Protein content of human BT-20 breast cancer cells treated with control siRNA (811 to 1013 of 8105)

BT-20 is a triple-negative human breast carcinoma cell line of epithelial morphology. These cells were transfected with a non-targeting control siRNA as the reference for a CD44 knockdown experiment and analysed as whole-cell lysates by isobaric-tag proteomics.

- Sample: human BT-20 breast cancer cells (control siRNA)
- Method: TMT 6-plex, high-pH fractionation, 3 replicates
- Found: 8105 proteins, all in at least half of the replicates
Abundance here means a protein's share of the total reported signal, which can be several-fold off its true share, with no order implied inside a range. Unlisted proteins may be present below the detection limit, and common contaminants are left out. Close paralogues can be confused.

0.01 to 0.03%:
Gene name,Accession,Protein
ABHD10,Q9NUJ1,"Palmitoyl-protein thioesterase ABHD10, mitochondrial"
ACBD5,Q5T8D3,Acyl-CoA-binding domain-containing protein 5
ACOT9,Q9Y305,"Acyl-coenzyme A thioesterase 9, mitochondrial"
AFDN,P55196,Afadin
AHCYL1,O43865,S-adenosylhomocysteine hydrolase-like protein 1
AIMP1,Q12904,Aminoacyl tRNA synthase complex-interacting multifunctional protein 1
ALDH4A1,P30038,"Delta-1-pyrroline-5-carboxylate dehydrogenase, mitochondrial"
APEH,C9JIF9,Acylamino-acid-releasing enzyme
AQR,O60306,RNA helicase aquarius
ARFGEF2,Q9Y6D5,Brefeldin A-inhibited guanine nucleotide-exchange protein 2
ARHGDIA,P52565,Rho GDP-dissociation inhibitor 1
ARID1A,O14497,AT-rich interactive domain-containing protein 1A
ARPC3,O15145,Actin-related protein 2/3 complex subunit 3
ASS1,P00966,Argininosuccinate synthase
ATP2B4,P23634,Plasma membrane calcium-transporting ATPase 4
ATP5PD,O75947,"ATP synthase peripheral stalk subunit d, mitochondrial"
BAIAP2,Q9UQB8,BAR/IMD domain-containing adapter protein 2
BAIAP2L1,Q9UHR4,BAR/IMD domain-containing adapter protein 2-like 1
BRD4,O60885,Bromodomain-containing protein 4
CAPRIN1,Q14444,Caprin-1
CCAR2,Q8N163,Cell cycle and apoptosis regulator protein 2
CD9,G8JLH6,Tetraspanin
CDC73,Q6P1J9,Parafibromin
CDV3,Q9UKY7,Protein CDV3 homolog
CEBPZ,Q03701,CCAAT/enhancer-binding protein zeta
CHD3,Q12873,Chromodomain-helicase-DNA-binding protein 3
CIT,O14578,Citron Rho-interacting kinase
COPS4,Q9BT78,COP9 signalosome complex subunit 4
CPOX,P36551,"Oxygen-dependent coproporphyrinogen-III oxidase, mitochondrial"
CSRP1,P21291,Cysteine and glycine-rich protein 1
CTR9,Q6PD62,RNA polymerase-associated protein CTR9 homolog
CUL2,Q13617,Cullin-2
CYB5R1,Q9UHQ9,NADH-cytochrome b5 reductase 1
DARS2,Q6PI48,"Aspartate--tRNA ligase, mitochondrial"
DDX39B,Q13838,Spliceosome RNA helicase DDX39B
DHTKD1,Q96HY7,2-oxoadipate dehydrogenase complex component E1
DHX36,Q9H2U1,ATP-dependent DNA/RNA helicase DHX36
DHX38,Q92620,Pre-mRNA-splicing factor ATP-dependent RNA helicase PRP16
DNAJA1,P31689,DnaJ homolog subfamily A member 1
DNAJA3,Q96EY1,"DnaJ homolog subfamily A member 3, mitochondrial"
DNAJB1,P25685,DnaJ homolog subfamily B member 1
DNAJC13,O75165,DnaJ homolog subfamily C member 13
DNM2,P50570,Dynamin-2
DRG1,Q9Y295,Developmentally-regulated GTP-binding protein 1
DYNC1I2,Q13409,Cytoplasmic dynein 1 intermediate chain 2
DYNC1LI2,O43237,Cytoplasmic dynein 1 light intermediate chain 2
EIF2AK2,P19525,"Interferon-induced, double-stranded RNA-activated protein kinase"
EIF3I,Q13347,Eukaryotic translation initiation factor 3 subunit I
EIF3L,B0QY89,Eukaryotic translation initiation factor 3 subunit L
EIF4B,E7EX17,Eukaryotic translation initiation factor 4B
EIF4H,Q15056,Eukaryotic translation initiation factor 4H
ELAVL1,Q15717,ELAV-like protein 1
ENAH,Q8N8S7,Protein enabled homolog
EPS15L1,Q9UBC2,Epidermal growth factor receptor substrate 15-like 1
EPS8L2,Q9H6S3,Epidermal growth factor receptor kinase substrate 8-like protein 2
ERC1,X6RLX0,ELKS/Rab6-interacting/CAST family member 1
ERMP1,Q7Z2K6,Endoplasmic reticulum metallopeptidase 1
ERP44,Q9BS26,Endoplasmic reticulum resident protein 44
EWSR1,Q01844,RNA-binding protein EWS
FAM83H,Q6ZRV2,Protein FAM83H
FHOD1,Q9Y613,FH1/FH2 domain-containing protein 1
FLOT2,Q14254,Flotillin-2
FTSJ3,Q8IY81,pre-rRNA 2'-O-ribose RNA methyltransferase FTSJ3
FUBP3,Q96I24,Far upstream element-binding protein 3
G3BP1,Q13283,Ras GTPase-activating protein-binding protein 1
GCC2,Q8IWJ2,GRIP and coiled-coil domain-containing protein 2
GLOD4,Q9HC38,Glyoxalase domain-containing protein 4
GLUD1,P00367,"Glutamate dehydrogenase 1, mitochondrial"
GRPEL1,Q9HAV7,"GrpE protein homolog 1, mitochondrial"
GSTK1,Q9Y2Q3,Glutathione S-transferase kappa 1
GTF3C1,Q12789,General transcription factor 3C polypeptide 1
H1-0,P07305,Histone H1.0
HGS,O14964,Hepatocyte growth factor-regulated tyrosine kinase substrate
HK2,P52789,Hexokinase-2
HM13,Q8TCT9,Signal peptide peptidase
HMOX2,A0A087WT44,Heme oxygenase 2
HP1BP3,Q5SSJ5,Heterochromatin protein 1-binding protein 3
IDH3B,A0A087WZN1,"Isocitrate dehydrogenase 3 (NAD+) beta, isoform CRA_d"
IGF2BP3,O00425,Insulin-like growth factor 2 mRNA-binding protein 3
IGF2R,P11717,Cation-independent mannose-6-phosphate receptor
IMPDH2,P12268,Inosine-5'-monophosphate dehydrogenase 2
INF2,Q27J81,Inverted formin-2
ITSN2,Q9NZM3,Intersectin-2
IVL,P07476,Involucrin
KDM1A,O60341,Lysine-specific histone demethylase 1A
KIF4A,O95239,Chromosome-associated kinesin KIF4A
KPNA2,P52292,Importin subunit alpha-1
LAD1,O00515,Ladinin-1
LAMB2,P55268,Laminin subunit beta-2
LANCL2,Q9NS86,LanC-like protein 2
LARP1,Q6PKG0,La-related protein 1
LEMD2,Q8NC56,LEM domain-containing protein 2
LPCAT2,Q7L5N7,Lysophosphatidylcholine acyltransferase 2
LUC7L2,Q9Y383,Putative RNA-binding protein Luc7-like 2
LUZP1,Q86V48,Leucine zipper protein 1
MANF,P55145,Mesencephalic astrocyte-derived neurotrophic factor
MAPK1,P28482,Mitogen-activated protein kinase 1
MCCC2,Q9HCC0,"Methylcrotonoyl-CoA carboxylase beta chain, mitochondrial"
MDN1,Q9NU22,Midasin
ME1,P48163,NADP-dependent malic enzyme
MLEC,Q14165,Malectin
MRPS9,P82933,Small ribosomal subunit protein uS9m
MSH2,P43246,DNA mismatch repair protein Msh2
MST4,B4E0Y9,Serine/threonine-protein kinase MST4
MTCH1,Q9NZJ7,Mitochondrial carrier homolog 1
MYO1E,Q12965,Unconventional myosin-Ie
MYO5A,F8WE88,Unconventional myosin-Va
NANS,Q9NR45,N-acetylneuraminate-9-phosphate synthase
NDUFS1,P28331,"NADH-ubiquinone oxidoreductase 75 kDa subunit, mitochondrial"
NHERF1,O14745,Na(+)/H(+) exchange regulatory cofactor NHE-RF1
NSFL1C,Q9UNZ2,NSFL1 cofactor p47
NUCB1,Q02818,Nucleobindin-1
NUCB2,A0A087WSV8,"Nucleobindin 2, isoform CRA_b"
NUP107,P57740,Nuclear pore complex protein Nup107
NUP214,P35658,Nuclear pore complex protein Nup214
OSBP,P22059,Oxysterol-binding protein 1
PACSIN2,Q9UNF0,Protein kinase C and casein kinase substrate in neurons protein 2
PAK2,Q13177,Serine/threonine-protein kinase PAK 2
PDS5A,Q29RF7,Sister chromatid cohesion protein PDS5 homolog A
PGM1,P36871,Phosphoglucomutase-1
PIK3C2A,O00443,Phosphatidylinositol 4-phosphate 3-kinase C2 domain-containing subunit alpha
PKP2,Q99959,Plakophilin-2
PLOD3,O60568,Multifunctional procollagen lysine hydroxylase and glycosyltransferase LH3
POGLUT3,Q7Z4H8,Protein O-glucosyltransferase 3
POLR1A,O95602,DNA-directed RNA polymerase I subunit RPA1
PPA2,Q9H2U2,"Inorganic pyrophosphatase 2, mitochondrial"
PPP1R10,Q96QC0,Serine/threonine-protein phosphatase 1 regulatory subunit 10
PRC1,O43663,Protein regulator of cytokinesis 1
PRKAR1A,P10644,cAMP-dependent protein kinase type I-alpha regulatory subunit
PRKAR2A,P13861,cAMP-dependent protein kinase type II-alpha regulatory subunit
PRP4K,Q13523,Serine/threonine-protein kinase PRP4 homolog
PRPS2,P11908,Ribose-phosphate pyrophosphokinase 2
PSMD4,P55036,26S proteasome non-ATPase regulatory subunit 4
PSME2,A0A087X1Z3,Proteasome activator complex subunit 2
RAD23B,P54727,UV excision repair protein RAD23 homolog B
RAE1,P78406,mRNA export factor RAE1
RAP1B,P61224,Ras-related protein Rap-1b
RBBP6,Q7Z6E9,E3 ubiquitin-protein ligase RBBP6
RBM10,P98175,RNA-binding protein 10
RBM28,Q9NW13,RNA-binding protein 28
RBM39,Q14498,RNA-binding protein 39
RECQL,P46063,ATP-dependent DNA helicase Q1
RHOC,P08134,Rho-related GTP-binding protein RhoC
RIPOR1,Q6ZS17,Rho family-interacting cell polarization regulator 1
RNF20,Q5VTR2,E3 ubiquitin-protein ligase BRE1A
ROCK2,O75116,Rho-associated protein kinase 2
RPL15,P61313,Large ribosomal subunit protein eL15
RPL23,P62829,Large ribosomal subunit protein uL14
RPL35A,P18077,Large ribosomal subunit protein eL33
RPL8,P62917,Large ribosomal subunit protein uL2
RPS12,P25398,Small ribosomal subunit protein eS12
RPS15,K7ELC2,40S ribosomal protein S15
RPS15A,P62244,Small ribosomal subunit protein uS8
RPS17,P08708,Small ribosomal subunit protein eS17
RPS18,P62269,Small ribosomal subunit protein uS13
RRM1,P23921,Ribonucleoside-diphosphate reductase large subunit
RTRAF,Q9Y224,"RNA transcription, translation and transport factor protein"
S100A10,P60903,Protein S100-A10
S100A11,P31949,Protein S100-A11
SAFB2,Q14151,Scaffold attachment factor B2
SART3,Q15020,"Spliceosome associated factor 3, U4/U6 recycling protein"
SBDS,Q9Y3A5,Ribosome maturation protein SBDS
SCP2,P22307,Sterol carrier protein 2
SEC16A,O15027,Protein transport protein Sec16A
SEPTIN6,Q14141,Septin-6
SGPL1,O95470,Sphingosine-1-phosphate lyase 1
SHMT1,P34896,"Serine hydroxymethyltransferase, cytosolic"
SIN3A,Q96ST3,Paired amphipathic helix protein Sin3a
SIPA1L3,O60292,Signal-induced proliferation-associated 1-like protein 3
SLIRP,Q9GZT3,"SRA stem-loop-interacting RNA-binding protein, mitochondrial"
SMS,P52788,Spermine synthase
SNW1,Q13573,SNW domain-containing protein 1
SPECC1L,Q69YQ0,Cytospin-A
SRSF6,Q13247,Serine/arginine-rich splicing factor 6
SUN1,O94901,SUN domain-containing protein 1
SUPT5H,O00267,Transcription elongation factor SPT5
SUPT6H,Q7KZ85,Transcription elongation factor SPT6
SYAP1,Q96A49,Synapse-associated protein 1
SYMPK,Q92797,Symplekin
TAX1BP1,B8ZZD4,Tax1-binding protein 1
TIMM44,O43615,Mitochondrial import inner membrane translocase subunit TIM44
TJP2,Q9UDY2,Tight junction protein 2
TMX1,Q9H3N1,Thioredoxin-related transmembrane protein 1
TRIM16,O95361,Tripartite motif-containing protein 16
TRIO,O75962,Triple functional domain protein
TRRAP,F2Z2U4,Transformation/transcription domain-associated protein
TUBA4A,P68366,Tubulin alpha-4A chain
TWF1,Q12792,Twinfilin-1
U2AF2,P26368,Splicing factor U2AF 65 kDa subunit
UBA6,A0AVT1,Ubiquitin-like modifier-activating enzyme 6
UBAP2L,Q14157,Ubiquitin-associated protein 2-like
UQCRC1,P31930,"Cytochrome b-c1 complex subunit 1, mitochondrial"
USP10,Q14694,Ubiquitin carboxyl-terminal hydrolase 10
UTP14A,Q9BVJ6,U3 small nucleolar RNA-associated protein 14 homolog A
VASP,P50552,Vasodilator-stimulated phosphoprotein
VBP1,P61758,Prefoldin subunit 3
VPS26A,O75436,Vacuolar protein sorting-associated protein 26A
WNK1,Q9H4A3,Serine/threonine-protein kinase WNK1
XPO5,Q9HAV4,Exportin-5
YLPM1,P49750,YLP motif-containing protein 1
ZC3H11A,O75152,Zinc finger CCCH domain-containing protein 11A
ZC3HAV1,Q7Z2W4,Zinc finger CCCH-type antiviral protein 1
ZMPSTE24,O75844,CAAX prenyl protease 1 homolog